TCDM_05509 (Uncharacterized protein) in Trypanosoma cruzi

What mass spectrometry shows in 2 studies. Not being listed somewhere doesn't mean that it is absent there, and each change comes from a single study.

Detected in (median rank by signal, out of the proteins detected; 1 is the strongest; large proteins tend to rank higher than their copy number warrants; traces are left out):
- cultured cells	#1200 of 3400 (2 studies, 1100 to 1300)
- cultured cells (Trypanosoma cruzi with Rattus norvegicus)	#1100 of 3100 (1 study)

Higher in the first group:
- Trypanosoma cruzi Sylvio X10 metacyclic trypomastigotes purified from culture vs Trypanosoma cruzi Sylvio X10 epimastigotes from axenic culture | metacyclic trypomastigotes vs epimastigotes | 3.1× (n=4)
- Trypanosoma cruzi Sylvio X10 cell culture-derived trypomastigotes from infected H9-C2 cardiomyocyte cultures vs Trypanosoma cruzi Sylvio X10 epimastigotes from axenic culture | cell-derived trypomastigotes vs epimastigotes | 1.9× (n=4)